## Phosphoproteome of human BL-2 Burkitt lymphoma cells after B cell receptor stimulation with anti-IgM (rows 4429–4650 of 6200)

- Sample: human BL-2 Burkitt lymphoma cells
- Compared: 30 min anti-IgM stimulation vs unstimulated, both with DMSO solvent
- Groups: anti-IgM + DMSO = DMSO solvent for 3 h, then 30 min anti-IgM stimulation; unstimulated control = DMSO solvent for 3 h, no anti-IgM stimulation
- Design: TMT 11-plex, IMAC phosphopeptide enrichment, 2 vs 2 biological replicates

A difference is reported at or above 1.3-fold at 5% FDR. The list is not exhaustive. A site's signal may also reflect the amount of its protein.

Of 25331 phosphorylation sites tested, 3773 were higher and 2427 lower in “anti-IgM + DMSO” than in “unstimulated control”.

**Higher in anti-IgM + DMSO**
- TCF20 S1259 Transcription factor 20 [Q9UGU0]  1.6×
- PSME4 S1746 Proteasome activator complex subunit 4 [Q14997]  1.6×
- LMBRD2 Y290 G-protein coupled receptor-associated protein LMBRD2 [Q68DH5]  1.6×
- OTUD4 S987 OTU domain-containing protein 4 [Q01804]  1.6×
- TRRAP S2054 Transformation/transcription domain-associated protein [Q9Y4A5]  1.6×
- GAB1 Y259 GRB2-associated-binding protein 1 [Q13480]  1.6×
- RBM28 S200 RNA-binding protein 28 [Q9NW13]  1.6×
- NPHP4 S142 Nephrocystin-4 [O75161]  1.6×
- GEMIN4 T84 Gem-associated protein 4 [P57678]  1.6×
- PDLIM2 S137 PDZ and LIM domain protein 2 [Q96JY6]  1.6×
- UBR4 S2743 E3 ubiquitin-protein ligase UBR4 [Q5T4S7]  1.6×
- HIRA S661 Protein HIRA [P54198]  1.6×
- LAX1 T81 Lymphocyte transmembrane adapter 1 [Q8IWV1]  1.6×
- CD80 S284 T-lymphocyte activation antigen CD80 [P33681]  1.6×
- NFIA S274 Nuclear factor 1 A-type [Q12857]  1.6×
- EPN1 S454 Epsin-1 [Q9Y6I3]  1.6×
- RAVER1 T463 Ribonucleoprotein PTB-binding 1 [Q8IY67]  1.6×
- ATG2B S1743 Autophagy-related protein 2 homolog B [Q96BY7]  1.6×
- RPS6KA1 T359 Ribosomal protein S6 kinase alpha-1 [Q15418]  1.6×
- ASXL2 S571 Putative Polycomb group protein ASXL2 [Q76L83]  1.6×
- EVL S345 Ena/VASP-like protein [Q9UI08]  1.6×
- SESN2 S249 Sestrin-2 [P58004]  1.6×
- CD86 S321 T-lymphocyte activation antigen CD86 [P42081]  1.6×
- CBL Y455 E3 ubiquitin-protein ligase CBL [P22681]  1.6×
- PIK3C2A S327 Phosphatidylinositol 4-phosphate 3-kinase C2 domain-containing subunit alpha [O00443]  1.6×
- RAB30 T178 Ras-related protein Rab-30 [Q15771]  1.6×
- INPP5D S307 Phosphatidylinositol 3,4,5-trisphosphate 5-phosphatase 1 [Q92835]  1.6×
- NUP214 S1185 Nuclear pore complex protein Nup214 [P35658]  1.6×
- RAP1GAP2 S564 Rap1 GTPase-activating protein 2 [Q684P5]  1.6×
- ITSN2 S210 Intersectin-2 [Q9NZM3]  1.6×
- SPTBN1 T2187 Spectrin beta chain, non-erythrocytic 1 [Q01082]  1.6×
- BTK T552 Tyrosine-protein kinase BTK [Q06187]  1.6×
- LIMK2 S298 LIM domain kinase 2 [P53671]  1.6×
- EEF1D S197 Elongation factor 1-delta [P29692]  1.6×
- PRAG1 S743 Inactive tyrosine-protein kinase PRAG1 [Q86YV5]  1.6×
- PDS5B S1087 Sister chromatid cohesion protein PDS5 homolog B [Q9NTI5]  1.6×
- DCP1A S180 mRNA-decapping enzyme 1A [Q9NPI6]  1.6×
- ARHGEF18 S1340 Rho guanine nucleotide exchange factor 18 [Q6ZSZ5]  1.6×
- RABGAP1L T533 Rab GTPase-activating protein 1-like [Q5R372]  1.6×
- EPS15L1 S374 Epidermal growth factor receptor substrate 15-like 1 [Q9UBC2]  1.6×
- STIM2 S635 Stromal interaction molecule 2 [Q9P246]  1.6×
- TJP2 Y257 Tight junction protein 2 [Q9UDY2]  1.6×
- PCNX3 S312 Pecanex-like protein 3 [Q9H6A9]  1.6×
- SEC16A S2083 Protein transport protein Sec16A [O15027]  1.6×
- FUBP1 Y4 Far upstream element-binding protein 1 [Q96AE4]  1.6×
- GAB1 S251 GRB2-associated-binding protein 1 [Q13480]  1.6×
- DENND4A S1225 C-myc promoter-binding protein [Q7Z401]  1.6×
- RNF25 S450 E3 ubiquitin-protein ligase RNF25 [Q96BH1]  1.6×
- GCSAM S158 Germinal center-associated signaling and motility protein [Q8N6F7]  1.6×
- ATXN7 S337 Ataxin-7 [O15265]  1.6×
- ZNF148 S412 Zinc finger protein 148 [Q9UQR1]  1.6×
- PRKD3 S731 Serine/threonine-protein kinase D3 [O94806]  1.6×
- WDR20 S465 WD repeat-containing protein 20 [Q8TBZ3]  1.6×
- BET1 S48 BET1 homolog [O15155]  1.6×
- IFT140 S190 Intraflagellar transport protein 140 homolog [Q96RY7]  1.6×
- PCNT S44 Pericentrin [O95613]  1.6×
- SERBP1 S63 SERPINE1 mRNA-binding protein 1 [Q8NC51]  1.6×
- FBXO5 S346 F-box only protein 5 [Q9UKT4]  1.6×
- MED1 S1000 Mediator of RNA polymerase II transcription subunit 1 [Q15648]  1.6×
- SLC19A1 S5 Reduced folate transporter [P41440]  1.6×
- EPB41 S540 Protein 4.1 [P11171]  1.6×
- PPP1R18 S224 Phostensin [Q6NYC8]  1.6×
- IKZF5 T233 Zinc finger protein Pegasus [Q9H5V7]  1.6×
- SMARCC1 S319 SWI/SNF complex subunit SMARCC1 [Q92922]  1.6×
- NUP107 T64 Nuclear pore complex protein Nup107 [P57740]  1.6×
- RFTN1 S239 Raftlin [Q14699]  1.6×
- DDA1 S33 DET1- and DDB1-associated protein 1 [Q9BW61]  1.6×
- TCF20 S1322 Transcription factor 20 [Q9UGU0]  1.6×
- ZNF576 S20 Zinc finger protein 576 [Q9H609]  1.6×
- ZFP36 S88 mRNA decay activator protein ZFP36 [P26651]  1.6×
- FGD6 Y748 FYVE, RhoGEF and PH domain-containing protein 6 [Q6ZV73]  1.6×
- CDK13 S285 Cyclin-dependent kinase 13 [Q14004]  1.6×
- RFTN1 S450 Raftlin [Q14699]  1.6×
- RAD54B S862 DNA repair and recombination protein RAD54B [Q9Y620]  1.6×
- WDR33 S1219 pre-mRNA 3' end processing protein WDR33 [Q9C0J8]  1.6×
- YTHDF1 S252 YTH domain-containing family protein 1 [Q9BYJ9]  1.6×
- EIF4G2 S67 Eukaryotic translation initiation factor 4 gamma 2 [P78344]  1.6×
- UIMC1 S681 BRCA1-A complex subunit RAP80 [Q96RL1]  1.6×
- SNX27 S226 Sorting nexin-27 [Q96L92]  1.6×
- THRAP3 S253 Thyroid hormone receptor-associated protein 3 [Q9Y2W1]  1.6×
- NCAPH S457 Condensin complex subunit 2 [Q15003]  1.6×
- CIC S1855 Protein capicua homolog [Q96RK0]  1.6×
- STIM1 S660 Stromal interaction molecule 1 [Q13586]  1.6×
- SZT2 S2959 KICSTOR complex protein SZT2 [Q5T011]  1.6×
- INO80 S468 Chromatin-remodeling ATPase INO80 [Q9ULG1]  1.6×
- PLCG1 S1227 1-phosphatidylinositol 4,5-bisphosphate phosphodiesterase gamma-1 [P19174]  1.6×
- SRRT S136 Serrate RNA effector molecule homolog [Q9BXP5]  1.6×
- RBM7 S204 RNA-binding protein 7 [Q9Y580]  1.6×
- CEP135 S253 Centrosomal protein of 135 kDa [Q66GS9]  1.6×
- BRCA1 T696 Breast cancer type 1 susceptibility protein [P38398]  1.6×
- SEC22B S177 Vesicle-trafficking protein SEC22b [O75396]  1.6×
- PLCG2 Y13 1-phosphatidylinositol 4,5-bisphosphate phosphodiesterase gamma-2 [P16885]  1.6×
- OTUD3 S372 OTU domain-containing protein 3 [Q5T2D3]  1.6×
- RAPGEF1 S217 Rap guanine nucleotide exchange factor 1 [Q13905]  1.6×
- EMB S309 Embigin [Q6PCB8]  1.6×
- SPEN S623 Msx2-interacting protein [Q96T58]  1.6×
- COPB1 Y521 Coatomer subunit beta [P53618]  1.6×
- ENY2 S100 Transcription and mRNA export factor ENY2 [Q9NPA8]  1.6×
- METTL16 S43 RNA N(6)-adenosine-methyltransferase METTL16 [Q86W50]  1.6×
- CD2AP S86 CD2-associated protein [Q9Y5K6]  1.6×
- ACBD3 S316 Golgi resident protein GCP60 [Q9H3P7]  1.6×
- RCSD1 S135 CapZ-interacting protein [Q6JBY9]  1.6×
- LCP1 Y48 Plastin-2 [P13796]  1.6×
- ZFR T550 Zinc finger RNA-binding protein [Q96KR1]  1.6×
- TFRC S10 Transferrin receptor protein 1 [P02786]  1.6×
- OTUD5 S431 OTU domain-containing protein 5 [Q96G74]  1.6×
- TNS3 S1154 Tensin-3 [Q68CZ2]  1.6×
- HMGXB3 S157 HMG domain-containing protein 3 [Q12766]  1.6×
- PEBP1 S185 Phosphatidylethanolamine-binding protein 1 [P30086]  1.6×
- SNX22 S45 Sorting nexin-22 [Q96L94]  1.6×
- KMT2D S3199 Histone-lysine N-methyltransferase 2D [O14686]  1.6×

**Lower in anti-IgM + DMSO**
- SLC29A1 S254 Equilibrative nucleoside transporter 1 [Q99808]  1.3×
- SLC25A6 S42 ADP/ATP translocase 3 [P12236]  1.3×
- SEPTIN7 T426 Septin-7 [Q16181]  1.3×
- ATAD5 S817 ATPase family AAA domain-containing protein 5 [Q96QE3]  1.3×
- TMPO Y183 Lamina-associated polypeptide 2, isoforms beta/gamma [P42167]  1.3×
- TRIP10 T302 Cdc42-interacting protein 4 [Q15642]  1.3×
- AHCTF1 S2222 Protein ELYS [Q8WYP5]  1.3×
- TAF3 S755 Transcription initiation factor TFIID subunit 3 [Q5VWG9]  1.3×
- DNTTIP2 T232 Deoxynucleotidyltransferase terminal-interacting protein 2 [Q5QJE6]  1.3×
- CAMSAP3 T1049 Calmodulin-regulated spectrin-associated protein 3 [Q9P1Y5]  1.3×
- LMO7 S988 LIM domain only protein 7 [Q8WWI1]  1.3×
- PPP1R18 S125 Phostensin [Q6NYC8]  1.3×
- MYB S599 Transcriptional activator Myb [P10242]  1.3×
- SH3KBP1 S587 SH3 domain-containing kinase-binding protein 1 [Q96B97]  1.3×
- HMGCS1 S495 Hydroxymethylglutaryl-CoA synthase, cytoplasmic [Q01581]  1.3×
- LIMA1 S726 LIM domain and actin-binding protein 1 [Q9UHB6]  1.3×
- EZH2 S412 Histone-lysine N-methyltransferase EZH2 [Q15910]  1.3×
- PRDX2 S112 Peroxiredoxin-2 [P32119]  1.3×
- TSC2 S1383 Tuberin [P49815]  1.3×
- PABIR1 S37 PPP2R1A-PPP2R2A-interacting phosphatase regulator 1 [Q96E09]  1.3×
- SLC35F6 T365 Solute carrier family 35 member F6 [Q8N357]  1.3×
- MCPH1 S483 Microcephalin [Q8NEM0]  1.3×
- RPRD2 S798 Regulation of nuclear pre-mRNA domain-containing protein 2 [Q5VT52]  1.3×
- NCL S608 Nucleolin [P19338]  1.3×
- TOPORS S194 E3 ubiquitin-protein ligase Topors [Q9NS56]  1.3×
- CUL4B T49 Cullin-4B [Q13620]  1.3×
- TBC1D1 S237 TBC1 domain family member 1 [Q86TI0]  1.3×
- NFATC2 T325 Nuclear factor of activated T-cells, cytoplasmic 2 [Q13469]  1.3×
- CCDC88A S1561 Girdin [Q3V6T2]  1.3×
- PAPOLG S715 Poly(A) polymerase gamma [Q9BWT3]  1.3×
- TJP2 S461 Tight junction protein 2 [Q9UDY2]  1.3×
- MAP4K1 S586 Mitogen-activated protein kinase kinase kinase kinase 1 [Q92918]  1.3×
- LMO7 S246 LIM domain only protein 7 [Q8WWI1]  1.3×
- HAUS6 S507 HAUS augmin-like complex subunit 6 [Q7Z4H7]  1.3×
- NCOA7 S179 Nuclear receptor coactivator 7 [Q8NI08]  1.3×
- MGA S3059 MAX gene-associated protein [Q8IWI9]  1.3×
- HNRNPA1 S199 Heterogeneous nuclear ribonucleoprotein A1 [P09651]  1.3×
- CDCA7L S117 Cell division cycle-associated 7-like protein [Q96GN5]  1.3×
- CEP170 S1165 Centrosomal protein of 170 kDa [Q5SW79]  1.3×
- LMO7 S1423 LIM domain only protein 7 [Q8WWI1]  1.3×
- RRBP1 T274 Ribosome-binding protein 1 [Q9P2E9]  1.3×
- ZNF574 T152 Zinc finger protein 574 [Q6ZN55]  1.3×
- RSBN1 S81 Lysine-specific demethylase 9 [Q5VWQ0]  1.3×
- CXorf38 T314 Uncharacterized protein CXorf38 [Q8TB03]  1.3×
- MAP4K4 S580 Mitogen-activated protein kinase kinase kinase kinase 4 [O95819]  1.3×
- NSD3 S560 Histone-lysine N-methyltransferase NSD3 [Q9BZ95]  1.3×
- GTF2F1 S436 General transcription factor IIF subunit 1 [P35269]  1.3×
- ZMYND8 S490 MYND-type zinc finger-containing chromatin reader ZMYND8 [Q9ULU4]  1.3×
- RBM25 S677 RNA-binding protein 25 [P49756]  1.3×
- RBL2 S1080 Retinoblastoma-like protein 2 [Q08999]  1.3×
- ZNF777 S351 Zinc finger protein 777 [Q9ULD5]  1.3×
- INCENP T219 Inner centromere protein [Q9NQS7]  1.3×
- EPB41 S92 Protein 4.1 [P11171]  1.3×
- LIMD2 T11 LIM domain-containing protein 2 [Q9BT23]  1.3×
- CLCN7 S48 H(+)/Cl(-) exchange transporter 7 [P51798]  1.3×
- SYMPK T1257 Symplekin [Q92797]  1.3×
- C2CD5 S280 C2 domain-containing protein 5 [Q86YS7]  1.3×
- DNTTIP2 S117 Deoxynucleotidyltransferase terminal-interacting protein 2 [Q5QJE6]  1.3×
- ILF3 T368 Interleukin enhancer-binding factor 3 [Q12906]  1.3×
- MAP7D1 S410 MAP7 domain-containing protein 1 [Q3KQU3]  1.3×
- POM121 T447 Nuclear envelope pore membrane protein POM 121 [Q96HA1]  1.3×
- FOXM1 T627 Forkhead box protein M1 [Q08050]  1.3×
- FAM83H S523 Protein FAM83H [Q6ZRV2]  1.3×
- KNL1 S1773 Outer kinetochore KNL1 complex subunit KNL1 [Q8NG31]  1.3×
- UPF3B S310 Regulator of nonsense transcripts 3B [Q9BZI7]  1.3×
- YEATS2 S124 YEATS domain-containing protein 2 [Q9ULM3]  1.3×
- UNC45A T8 Protein unc-45 homolog A [Q9H3U1]  1.3×
- GON4L S2053 GON-4-like protein [Q3T8J9]  1.3×
- CHMP5 S86 Charged multivesicular body protein 5 [Q9NZZ3]  1.3×
- BOP1 T106 Ribosome biogenesis protein BOP1 [Q14137]  1.3×
- C2CD5 T314 C2 domain-containing protein 5 [Q86YS7]  1.3×
- TOR1AIP1 S163 Torsin-1A-interacting protein 1 [Q5JTV8]  1.3×
- FGD6 S721 FYVE, RhoGEF and PH domain-containing protein 6 [Q6ZV73]  1.3×
- BICRA S1413 BRD4-interacting chromatin-remodeling complex-associated protein [Q9NZM4]  1.3×
- KAT7 T88 Histone acetyltransferase KAT7 [O95251]  1.3×
- MACF1 T7213 Microtubule-actin cross-linking factor 1, isoforms 1/2/3/4/5 [Q9UPN3-2]  1.3×
- ZMYND8 S12 MYND-type zinc finger-containing chromatin reader ZMYND8 [Q9ULU4]  1.3×
- DENND4A S1099 C-myc promoter-binding protein [Q7Z401]  1.3×
- IRF2BP2 S460 Interferon regulatory factor 2-binding protein 2 [Q7Z5L9]  1.3×
- UIMC1 S205 BRCA1-A complex subunit RAP80 [Q96RL1]  1.3×
- KLF13 S162 Krueppel-like factor 13 [Q9Y2Y9]  1.3×
- TJP2 S913 Tight junction protein 2 [Q9UDY2]  1.3×
- CIAPIN1 S183 Anamorsin [Q6FI81]  1.3×
- ZHX2 T37 Zinc fingers and homeoboxes protein 2 [Q9Y6X8]  1.3×
- RANBP2 S2276 E3 SUMO-protein ligase RanBP2 [P49792]  1.3×
- JADE1 S603 Protein Jade-1 [Q6IE81]  1.3×
- RIOK2 S412 Serine/threonine-protein kinase RIO2 [Q9BVS4]  1.3×
- UTP14A S569 U3 small nucleolar RNA-associated protein 14 homolog A [Q9BVJ6]  1.3×
- MECP2 S78 Methyl-CpG-binding protein 2 [P51608]  1.3×
- RAI1 S805 Retinoic acid-induced protein 1 [Q7Z5J4]  1.3×
- DDX46 S277 Probable ATP-dependent RNA helicase DDX46 [Q7L014]  1.3×
- FANCE S210 Fanconi anemia group E protein [Q9HB96]  1.3×
- BOD1L1 S2964 Biorientation of chromosomes in cell division protein 1-like 1 [Q8NFC6]  1.3×
- EHD1 S456 EH domain-containing protein 1 [Q9H4M9]  1.3×
- TCEANC2 S14 Transcription elongation factor A N-terminal and central domain-containing protein 2 [Q96MN5]  1.3×
- BMS1 S552 Ribosome biogenesis protein BMS1 homolog [Q14692]  1.3×
- POM121 S439 Nuclear envelope pore membrane protein POM 121 [Q96HA1]  1.3×
- C17orf100 S54 Uncharacterized protein C17orf100 [A8MU93]  1.3×
- SRRM2 T359 Serine/arginine repetitive matrix protein 2 [Q9UQ35]  1.3×
- CRAMP1 T767 Protein cramped-like [Q96RY5]  1.3×
- ITSN2 S889 Intersectin-2 [Q9NZM3]  1.3×
- VRK3 S71 Serine/threonine-protein kinase VRK3 [Q8IV63]  1.3×
- BICD1 S593 Protein bicaudal D homolog 1 [Q96G01]  1.3×
- CCDC82 T227 Coiled-coil domain-containing protein 82 [Q8N4S0]  1.3×
- USP24 T1289 Ubiquitin carboxyl-terminal hydrolase 24 [Q9UPU5]  1.3×
- MSL1 T396 Male-specific lethal 1 homolog [Q68DK7]  1.3×
- RPS10 S130 Small ribosomal subunit protein eS10 [P46783]  1.3×
- KIF13B S1410 Kinesin-like protein KIF13B [Q9NQT8]  1.3×
- PARP2 S34 Poly [ADP-ribose] polymerase 2 [Q9UGN5]  1.3×
- BBX T568 HMG box transcription factor BBX [Q8WY36]  1.3×
- RIPOR1 S330 Rho family-interacting cell polarization regulator 1 [Q6ZS17]  1.3×